# Oryctolagus cuniculus G1TXQ6, ADP-ribosylation factor

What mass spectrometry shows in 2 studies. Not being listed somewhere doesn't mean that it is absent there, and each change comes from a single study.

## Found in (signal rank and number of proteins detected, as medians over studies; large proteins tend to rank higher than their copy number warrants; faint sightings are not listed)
- liver (Oryctolagus cuniculus with Rabbit haemorrhagic disease virus); no. 360 of 1200 (1 study)
- liver; no. 370 of 1100 (1 study)
- heart left ventricle; no. 2000 of 4300 (1 study)